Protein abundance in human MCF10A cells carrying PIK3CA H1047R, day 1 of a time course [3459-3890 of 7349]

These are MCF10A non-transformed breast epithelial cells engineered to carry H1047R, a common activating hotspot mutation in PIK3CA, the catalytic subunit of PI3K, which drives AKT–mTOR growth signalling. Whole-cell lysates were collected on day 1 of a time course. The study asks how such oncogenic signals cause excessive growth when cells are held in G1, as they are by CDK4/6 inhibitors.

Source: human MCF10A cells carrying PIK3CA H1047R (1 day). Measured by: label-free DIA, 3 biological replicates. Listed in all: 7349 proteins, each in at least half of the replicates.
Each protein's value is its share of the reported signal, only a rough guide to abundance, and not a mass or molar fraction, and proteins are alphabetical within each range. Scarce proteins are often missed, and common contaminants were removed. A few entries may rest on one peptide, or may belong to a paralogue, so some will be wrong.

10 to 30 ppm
ATP-binding cassette sub-family B member 10, mitochondrial (ABCB10); ATP-binding cassette sub-family C member 4 (ABCC4); Broad substrate specificity ATP-binding cassette transporter ABCG2 (ABCG2); Actin-binding LIM protein 1 (ABLIM1); BRISC complex subunit Abraxas 2 (ABRAXAS2); Short-chain specific acyl-CoA dehydrogenase, mitochondrial (ACADS); Acyl-coenzyme A thioesterase 8 (ACOT8); Ankyrin-3 (ANK3); Ankyrin repeat domain-containing protein 13A (ANKRD13A); Ankyrin repeat domain-containing protein 50 (ANKRD50); Amyloid beta precursor like protein 2 (APLP2).
MICOS complex subunit MIC26 (APOO); Arf-GAP with Rho-GAP domain, ANK repeat and PH domain-containing protein 3 (ARAP3); Rho GTPase-activating protein 29 (ARHGAP29); Rho GTPase-activating protein 32 (ARHGAP32); Rho GTPase-activating protein 35 (ARHGAP35); Rho GTPase-activating protein 5 (ARHGAP5); ADP-ribosylation factor-like protein 6-interacting protein 4 (ARL6IP4); Arrestin domain-containing protein 1 (ARRDC1); Arf-GAP with SH3 domain, ANK repeat and PH domain-containing protein 1 (ASAP1); Tether containing UBX domain for GLUT4 (ASPSCR1); ATPase family AAA domain-containing protein 2 (ATAD2).
Autophagy-related protein 101 (ATG101); Late secretory pathway protein AVL9 homolog (AVL9); BRISC and BRCA1-A complex member 1 (BABAM1); Bromodomain-containing protein 2 (BRD2); Fanconi anemia group J protein (BRIP1); Protein C10 (C12orf57); UPF0488 protein C8orf33 (C8orf33); Calcium/calmodulin-dependent protein kinase type II subunit delta (CAMK2D); Soluble calcium-activated nucleotidase 1 (CANT1); Caspase recruitment domain-containing protein 9 (CARD9); Caspase-6 (CASP6).
Chromobox protein homolog 8 (CBX8); Coiled-coil domain-containing protein 43 (CCDC43); Coiled-coil domain-containing protein 50 (CCDC50); Mitochondrial potassium channel (CCDC51); CCN family member 1 (CCN1); Cyclin-T1 (CCNT1); Membrane cofactor protein (CD46); Leukocyte surface antigen CD47 (CD47); CD81 antigen (CD81); CD9 antigen (CD9); Cell division cycle protein 23 homolog (CDC23).
Cyclin-dependent kinase 12 (CDK12); Cyclin-dependent kinase 7 (CDK7); Cell surface hyaluronidase CEMIP2 (CEMIP2); Ceramide transfer protein (CERT1); Cilia- and flagella-associated protein 298 (CFAP298); Chromosome alignment-maintaining phosphoprotein 1 (CHAMP1); Chromodomain-helicase-DNA-binding protein 1 (CHD1); Chromodomain-helicase-DNA-binding protein 2 (CHD2); Chromodomain-helicase-DNA-binding protein 3 (CHD3); Chromodomain-helicase-DNA-binding protein 8 (CHD8); Charged multivesicular body protein 2b (CHMP2B).
Charged multivesicular body protein 4a (CHMP4A); Charged multivesicular body protein 5 (CHMP5); Chromatin accessibility complex protein 1 (CHRAC1); Protein capicua homolog (CIC); Protein CIP2A (CIP2A); Cap-specific mRNA (nucleoside-2'-O-)-methyltransferase 1 (CMTR1); Protein cornichon homolog 4 (CNIH4); CCR4-NOT transcription complex subunit 11 (CNOT11); CCR4-NOT transcription complex subunit 2 (CNOT2); CCR4-NOT transcription complex subunit 9 (CNOT9); Cytochrome c oxidase assembly factor 4 homolog, mitochondrial (COA4).
Cytochrome c oxidase assembly factor 7 (COA7); Conserved oligomeric Golgi complex subunit 8 (COG8); COMM domain-containing protein 2 (COMMD2); COMM domain-containing protein 3 (COMMD3); COMM domain-containing protein 4 (COMMD4); COMM domain-containing protein 6 (COMMD6); Ubiquinone biosynthesis protein COQ9, mitochondrial (COQ9); Ceruloplasmin (CP); Copine-2 (CPNE2); Probable serine carboxypeptidase CPVL (CPVL); CREB-binding protein (CREBBP).
Cystatin-C (CST3); Beta-catenin-interacting protein 1 (CTNNBIP1); Lysosomal protective protein (CTSA); Pre-mRNA-splicing factor CWC22 homolog (CWC22); Cytochrome b5 reductase 4 (CYB5R4); DDB1- and CUL4-associated factor 8 (DCAF8); mRNA-decapping enzyme 1A (DCP1A); Probable ATP-dependent RNA helicase DDX28 (DDX28); Probable ATP-dependent RNA helicase DDX49 (DDX49); ATP-dependent RNA helicase DDX51 (DDX51); Putative ATP-dependent RNA helicase DHX57 (DHX57).
Disco-interacting protein 2 homolog A (DIP2A); DnaJ homolog subfamily B member 12 (DNAJB12); DnaJ homolog subfamily B member 4 (DNAJB4); Mitochondrial import inner membrane translocase subunit TIM14 (DNAJC19); Dedicator of cytokinesis protein 6 (DOCK6); Zinc finger protein ubi-d4 (DPF2); 2-(3-amino-3-carboxypropyl)histidine synthase subunit 1 (DPH1); Dipeptidyl peptidase 2 (DPP7); tRNA-dihydrouridine(20) synthase [NAD(P)+]-like (DUS2); tRNA-dihydrouridine(47) synthase [NAD(P)(+)]-like (DUS3L); Dual specificity protein phosphatase 1 (DUSP1).
EEF1A lysine methyltransferase 4 (EEF1AKMT4); Protein EFR3 homolog A (EFR3A); EH domain-binding protein 1 (EHBP1); EH domain-binding protein 1-like protein 1 (EHBP1L1); Eukaryotic initiation factor 4A-II (EIF4A2); Eukaryotic translation initiation factor 4E type 2 (EIF4E2); Eukaryotic translation initiation factor 4E-binding protein 1 (EIF4EBP1); EARP and GARP complex-interacting protein 1 (EIPR1); ELMO domain-containing protein 2 (ELMOD2); Elongator complex protein 2 (ELP2); ER membrane protein complex subunit 10 (EMC10).
ER membrane protein complex subunit 6 (EMC6); ER membrane protein complex subunit 8 (EMC8); General transcription and DNA repair factor IIH helicase subunit XPD (ERCC2); General transcription and DNA repair factor IIH helicase/translocase subunit XPB (ERCC3); Exonuclease 3'-5' domain-containing protein 2 (EXD2); Exosome complex component CSL4 (EXOSC1); Exosome complex component RRP42 (EXOSC7); FAS-associated death domain protein (FADD); Protein FAM177A1 (FAM177A1); Glycosaminoglycan xylosylkinase (FAM20B); FERM, ARHGEF and pleckstrin domain-containing protein 1 (FARP1).
Adrenodoxin, mitochondrial (FDX1); Four and a half LIM domains protein 2 (FHL2); Peptidyl-prolyl cis-trans isomerase FKBP11 (FKBP11); Peptidyl-prolyl cis-trans isomerase FKBP14 (FKBP14); Fos-related antigen 1 (FOSL1); Alpha-ketoglutarate-dependent dioxygenase FTO (FTO); N-acetylgalactosaminyltransferase 7 (GALNT7); Gigaxonin (GAN); GRIP and coiled-coil domain-containing protein 2 (GCC2); Alpha-galactosidase A (GLA); Bifunctional UDP-N-acetylglucosamine 2-epimerase/N-acetylmannosamine kinase (GNE).
Guanine nucleotide-binding protein-like 3-like protein (GNL3L); Glucosamine-6-phosphate deaminase 2 (GNPDA2); Protein GOLM2 (GOLM2); Golgi phosphoprotein 3-like (GOLPH3L); Golgi SNAP receptor complex member 1 (GOSR1); GPI-anchor transamidase component GPAA1 (GPAA1); Glypican-1 (GPC1); G-patch domain and KOW motifs-containing protein (GPKOW); Golgi pH regulator A (GPR89A/GPR89B); GRAM domain-containing protein 4 (GRAMD4); General transcription factor 3C polypeptide 2 (GTF3C2).
General transcription factor 3C polypeptide 3 (GTF3C3); General transcription factor 3C polypeptide 4 (GTF3C4); GTP-binding protein 1 (GTPBP1); Translation factor GUF1, mitochondrial (GUF1); Hypoxia-inducible factor 1-alpha inhibitor (HIF1AN); Heterogeneous nuclear ribonucleoprotein L-like (HNRNPLL); Protein Hook homolog 2 (HOOK2); Histamine H4 receptor (HRH4); HCLS1-binding protein 3 (HS1BP3); 3-keto-steroid reductase/17-beta-hydroxysteroid dehydrogenase 7 (HSD17B7); Heat shock factor protein 1 (HSF1).
Heat shock 70 kDa protein 13 (HSPA13); Basement membrane-specific heparan sulfate proteoglycan core protein (HSPG2); 17S U2 SnRNP complex component HTATSF1 (HTATSF1); Insulin-like growth factor 1 receptor (IGF1R); Interleukin-1 receptor antagonist protein (IL1RN); Protein ILRUN (ILRUN); Inositol polyphosphate 1-phosphatase (INPP1); Insulin, isoform 2 (INS-IGF2/INS); Integrator complex subunit 9 (INTS9); Interferon regulatory factor 2-binding protein 2 (IRF2BP2); Interferon regulatory factor 3 (IRF3).
Integrin beta-5 (ITGB5); Protein ITPRID2 (ITPRID2); Intersectin-1 (ITSN1); Intersectin-2 (ITSN2); BTB/POZ domain-containing adapter for CUL3-mediated RhoA degradation protein 3 (KCTD10); Kelch-like ECH-associated protein 1 (KEAP1); Uncharacterized protein KIAA2013 (KIAA2013); Kinesin-like protein KIF14 (KIF14); Kinesin-like protein KIF1A (KIF1A); Kinesin-like protein KIF23 (KIF23); LINE-1 retrotransposable element ORF1 protein (L1RE1).
Endoribonuclease LACTB2 (LACTB2); Ragulator complex protein LAMTOR4 (LAMTOR4); Leucine carboxyl methyltransferase 1 (LCMT1); RNA polymerase-associated protein LEO1 (LEO1); Protein lin-7 homolog A (LIN7A); LIM domain only protein 7 (LMO7); Leucine-rich repeat-containing protein 14 (LRRC14); Leucine-rich repeat-containing protein 57 (LRRC57); Leucine-rich repeat and WD repeat-containing protein 1 (LRWD1); Protein LSM14 homolog A (LSM14A); Protein LTV1 homolog (LTV1).
Dolichyl-diphosphooligosaccharide--protein glycosyltransferase subunit MAGT1 (MAGT1); m-AAA protease-interacting protein 1, mitochondrial (MAIP1); Endoplasmic reticulum mannosyl-oligosaccharide 1,2-alpha-mannosidase (MAN1B1); Microtubule-associated protein 1B (MAP1B); Dual specificity mitogen-activated protein kinase kinase 4 (MAP2K4); Mitogen-activated protein kinase 9 (MAPK9); Acyl-coenzyme A thioesterase MBLAC2 (MBLAC2); Malonyl-CoA-acyl carrier protein transacylase, mitochondrial (MCAT); Mediator of RNA polymerase II transcription subunit 1 (MED1); Microfibrillar-associated protein 1 (MFAP1); Mitofusin-1 (MFN1).
Monoglyceride lipase (MGLL); Alternative protein MKKS (MKKS); MOB-like protein phocein (MOB4); Mitochondrial pyruvate carrier 2 (MPC2); Mannose-P-dolichol utilization defect 1 protein (MPDU1); DNA-3-methyladenine glycosylase (MPG); rRNA methyltransferase 3, mitochondrial (MRM3); Maestro heat-like repeat-containing protein family member 6 (MROH6); Large ribosomal subunit protein bL27m (MRPL27); Large ribosomal subunit protein bL34m (MRPL34); Small ribosomal subunit protein uS3m (MRPS24).
Large ribosomal subunit protein mL65 (MRPS30); DNA mismatch repair protein Msh3 (MSH3); Macrophage-stimulating protein receptor (MST1R); NADH-ubiquinone oxidoreductase chain 5 (MT-ND5); Translation initiation factor IF-2, mitochondrial (MTIF2); Myotubularin-related protein 9 (MTMR9); Poly(A) RNA polymerase, mitochondrial (MTPAP); Methionine synthase reductase (MTRR); Multivesicular body subunit 12A (MVB12A); Myeloid differentiation primary response protein MyD88 (MYD88); Myogenesis-regulating glycosidase (MYORG).
N-alpha-acetyltransferase 20 (NAA20); N-alpha-acetyltransferase 30 (NAA30); Nucleus accumbens-associated protein 1 (NACC1); Glutamine-dependent NAD(+) synthetase (NADSYN1); Alpha-N-acetylglucosaminidase (NAGLU); Nuclear cap-binding protein subunit 3 (NCBP3); Neuronal calcium sensor 1 (NCS1); NADH dehydrogenase [ubiquinone] 1 alpha subcomplex subunit 7 (NDUFA7); NADH dehydrogenase [ubiquinone] iron-sulfur protein 6, mitochondrial (NDUFS6); Protein NEDD1 (NEDD1); Serine/threonine-protein kinase Nek7 (NEK7).
Negative elongation factor A (NELFA); Neuroguidin (NGDN); NK-tumor recognition protein (NKTR); U3 small nucleolar RNA-associated protein NOL7 (NOL7); NPC intracellular cholesterol transporter 2 (NPC2); GTPase NRas (NRAS); 5'(3')-deoxyribonucleotidase, cytosolic type (NT5C); Cytosolic Fe-S cluster assembly factor NUBP1 (NUBP1); Iron-sulfur cluster transfer protein NUBPL (NUBPL); Diphosphoinositol polyphosphate phosphohydrolase 2 (NUDT4); Nuclear pore membrane glycoprotein 210 (NUP210).
Prolyl 3-hydroxylase OGFOD1 (OGFOD1); Optineurin (OPTN); Origin recognition complex subunit 2 (ORC2); Origin recognition complex subunit 3 (ORC3); Origin recognition complex subunit 5 (ORC5); ORM1-like protein 2 (ORMDL2); Oxysterol-binding protein-related protein 5 (OSBPL5); tRNA N6-adenosine threonylcarbamoyltransferase (OSGEP); OTU domain-containing protein 4 (OTUD4); Deubiquitinase OTUD6B (OTUD6B); OTU domain-containing protein 7B (OTUD7B).
Esterase OVCA2 (OVCA2); 3-oxoacyl-[acyl-carrier-protein] synthase, mitochondrial (OXSM); Platelet-activating factor acetylhydrolase 2, cytoplasmic (PAFAH2); Bifunctional 3'-phosphoadenosine 5'-phosphosulfate synthase 2 (PAPSS2); Propionyl-CoA carboxylase alpha chain, mitochondrial (PCCA); Protocadherin-1 (PCDH1); PCI domain-containing protein 2 (PCID2); Myomegalin (PDE4DIP); Peroxisomal targeting signal 1 receptor (PEX5); 6-phosphofructo-2-kinase/fructose-2,6-bisphosphatase 3 (PFKFB3); Phosphorylated adapter RNA export protein (PHAX).
Phosphorylase b kinase regulatory subunit alpha, skeletal muscle isoform (PHKA1); Phosphatidylinositol 4-kinase beta (PI4KB); GPI-anchor transamidase (PIGK); Putative phospholipase B-like 2 (PLBD2); 1-phosphatidylinositol 4,5-bisphosphate phosphodiesterase gamma-1 (PLCG1); Protein PML (PML); Pogo transposable element with ZNF domain (POGZ); DNA polymerase epsilon subunit 4 (POLE4); DNA-directed RNA polymerase I subunit RPA43 (POLR1F); DNA-directed RNA polymerase II subunit RPB4 (POLR2D); DNA-directed RNA polymerases I, II, and III subunit RPABC5 (POLR2L).
DNA-directed RNA polymerase III subunit RPC2 (POLR3B); Proteasome maturation protein (POMP); Serine/threonine-protein phosphatase 2B catalytic subunit beta isoform (PPP3CB); Serine/threonine-protein phosphatase 4 regulatory subunit 2 (PPP4R2); Phosphatidylinositol 3,4,5-trisphosphate-dependent Rac exchanger 1 protein (PREX1); PSME3-interacting protein (PSME3IP1); Proteasome assembly chaperone 3 (PSMG3); Phosphatidylserine synthase 1 (PTDSS1); Protein tyrosine phosphatase type IVA 1 (PTP4A1); Tyrosine-protein phosphatase non-receptor type 2 (PTPN2); Pseudouridine-5'-phosphatase (PUDP).
Sulfhydryl oxidase 1 (QSOX1); Sulfhydryl oxidase 2 (QSOX2); Queuine tRNA-ribosyltransferase catalytic subunit 1 (QTRT1); Ras-related protein Rab-22A (RAB22A); Ras-related protein Rab-35 (RAB35); Ras-related protein Rab-4A (RAB4A); Ras-related protein Rab-6B (RAB6B); Ras-related protein Rab-8B (RAB8B); Rab GTPase-binding effector protein 1 (RABEP1); Ral GTPase-activating protein subunit beta (RALGAPB); Ras-related protein Rap-2b (RAP2B).
Ras-associated and pleckstrin homology domains-containing protein 1 (RAPH1); Pre-mRNA-splicing factor RBM22 (RBM22); RNA-binding protein 33 (RBM33); RNA-binding motif, single-stranded-interacting protein 2 (RBMS2); Rabenosyn-5 (RBSN); RAB11-binding protein RELCH (RELCH); Reticulophagy regulator 3 (RETREG3); Replication factor C subunit 1 (RFC1); Riboflavin kinase (RFK); Man(5)GlcNAc(2)-PP-dolichol translocation protein RFT1 (RFT1); 2-iminobutanoate/2-iminopropanoate deaminase (RIDA).
Serine/threonine-protein kinase RIO1 (RIOK1); Ribosomal oxygenase 2 (RIOX2); E3 ubiquitin-protein ligase RNF14 (RNF14); Protein XRP2 (RP2); Regulatory-associated protein of mTOR (RPTOR); Remodeling and spacing factor 1 (RSF1); Probable ribosome biogenesis protein RLP24 (RSL24D1); Reticulon (RTN4); RWD domain-containing protein 1 (RWDD1); RWD domain-containing protein 4 (RWDD4); SAP30-binding protein (SAP30BP).
Myotubularin-related protein 5 (SBF1); Saccharopine dehydrogenase-like oxidoreductase (SCCPDH); Stromal cell-derived factor 2-like protein 1 (SDF2L1); Serine dehydratase-like (SDSL); Signal peptidase complex catalytic subunit SEC11C (SEC11C); Selenoprotein F (SELENOF); Ethanolaminephosphotransferase 1 (SELENOI); Protein adenylyltransferase SelO, mitochondrial (SELENOO); Thioredoxin reductase-like selenoprotein T (SELENOT); Sentrin-specific protease 3 (SENP3); SH3 domain-binding protein 1 (SH3BP1).
Solute carrier family 12 member 7 (SLC12A7); Mitochondrial ornithine transporter 1 (SLC25A15); Solute carrier family 35 member E1 (SLC35E1); Y+L amino acid transporter 2 (SLC7A6); Mothers against decapentaplegic homolog 2 (SMAD2); SWI/SNF-related matrix-associated actin-dependent regulator of chromatin subfamily B member 1 (SMARCB1); SWI/SNF-related matrix-associated actin-dependent regulator of chromatin subfamily D member 1 (SMARCD1); E3 ubiquitin-protein ligase SMURF1 (SMURF1); Histone-lysine N-methyltransferase SMYD3 (SMYD3); SNARE-associated protein Snapin (SNAPIN); Alpha-synuclein (SNCA).
Sorting nexin-33 (SNX33); Sperm-associated antigen 1 (SPAG1); Mitochondrial inner membrane m-AAA protease component paraplegin (SPG7); Protein sprouty homolog 4 (SPRY4); Serum response factor-binding protein 1 (SRFBP1); SLIT-ROBO Rho GTPase-activating protein 2 (SRGAP2); SRSF protein kinase 2 (SRPK2); Signal transducer and activator of transcription 5B (STAT5B); Stimulator of interferon genes protein (STING1); Serine/threonine-protein kinase 38 (STK38); Serine/threonine-protein kinase 38-like (STK38L).
Striatin-interacting protein 1 (STRIP1); Syntaxin-18 (STX18); Syntaxin-binding protein 5 (STXBP5); SURP and G-patch domain-containing protein 1 (SUGP1); SURP and G-patch domain-containing protein 2 (SUGP2); Supervillin (SVIL); Transforming acidic coiled-coil-containing protein 3 (TACC3); Antigen peptide transporter 2 (TAP2); TBC1 domain family member 23 (TBC1D23); TGF-beta receptor type-2 (TGFBR2); Protein THEM6 (THEM6).
Probable tRNA(His) guanylyltransferase (THG1L); Thymocyte nuclear protein 1 (THYN1); Mitochondrial import inner membrane translocase subunit Tim21 (TIMM21); Mitochondrial import inner membrane translocase subunit Tim9 (TIMM9); Metalloproteinase inhibitor 1 (TIMP1); Metalloproteinase inhibitor 3 (TIMP3); Tight junction-associated protein 1 (TJAP1); Translation machinery-associated protein 16 (TMA16); Protein lifeguard 3 (TMBIM1); Transmembrane protein 126A (TMEM126A); Transmembrane protein 40 (TMEM40).
Tumor necrosis factor alpha-induced protein 2 (TNFAIP2); Tumor necrosis factor receptor superfamily member 10B (TNFRSF10B); Target of EGR1 protein 1 (TOE1); TOM1-like protein 2 (TOM1L2); Mitochondrial import receptor subunit TOM20 homolog (TOMM20); Tumor protein p63-regulated gene 1-like protein (TPRG1L); TraB domain-containing protein (TRABD); TNF receptor-associated factor 2 (TRAF2); Translocating chain-associated membrane protein 1 (TRAM1); Trafficking protein particle complex subunit 1 (TRAPPC1); Trafficking protein particle complex subunit 12 (TRAPPC12).
Trafficking protein particle complex subunit 2-like protein (TRAPPC2L); Trafficking protein particle complex subunit 8 (TRAPPC8); E3 ubiquitin-protein ligase TRIM32 (TRIM32); Telomerase RNA component interacting RNase (TRIR); tRNA (guanine(27)-N(2))-dimethyltransferase (TRMT1L); Pseudouridylate synthase TRUB1 (TRUB1); U5 small nuclear ribonucleoprotein TSSC4 (TSSC4); Tetratricopeptide repeat protein 5 (TTC5); TELO2-interacting protein 1 homolog (TTI1); Alpha-tocopherol transfer protein-like (TTPAL); Thioredoxin, mitochondrial (TXN2).
Thioredoxin reductase 2, mitochondrial (TXNRD2); Uveal autoantigen with coiled-coil domains and ankyrin repeats (UACA); Ubiquitin-associated domain-containing protein 2 (UBAC2); Ubiquitin-conjugating enzyme E2 A (UBE2A); Ubiquitin-conjugating enzyme E2 C (UBE2C); Ubiquitin-conjugating enzyme E2 E1 (UBE2E1); E3 ubiquitin-protein ligase UBR1 (UBR1); Serine/threonine-protein kinase ULK1 (ULK1); Unhealthy ribosome biogenesis protein 2 homolog (URB2); Ubiquitin carboxyl-terminal hydrolase 19 (USP19); Ubiquitin carboxyl-terminal hydrolase 32 (USP32).
Ubiquitin carboxyl-terminal hydrolase 4 (USP4); UDP-glucuronic acid decarboxylase 1 (UXS1); Vang-like protein 1 (VANGL1); Spermatogenesis-defective protein 39 homolog (VIPAS39); Vacuolar protein-sorting-associated protein 36 (VPS36); Vesicle transport through interaction with t-SNAREs homolog 1B (VTI1B); Wings apart-like protein homolog (WAPL); Tryptophan--tRNA ligase, mitochondrial (WARS2); WD repeat and HMG-box DNA-binding protein 1 (WDHD1); pre-mRNA 3' end processing protein WDR33 (WDR33); WD repeat-containing protein 41 (WDR41).
WD repeat-containing protein 74 (WDR74); WD repeat-containing protein 91 (WDR91); Protein WWC3 (WWC3); DNA repair protein XRCC1 (XRCC1); DNA repair protein XRCC3 (XRCC3); Protein YIF1A (YIF1A); 3'-5' RNA helicase YTHDC2 (YTHDC2); Zinc finger CCCH domain-containing protein 18 (ZC3H18); Zinc finger CCCH domain-containing protein 4 (ZC3H4); Zinc finger C3HC-type protein 1 (ZC3HC1); mRNA decay activator protein ZFP36L2 (ZFP36L2).
Zinc finger protein 595 (ZNF595); Zinc-regulated GTPase metalloprotein activator 1A (ZNG1A); Zinc finger ZZ-type and EF-hand domain-containing protein 1 (ZZEF1).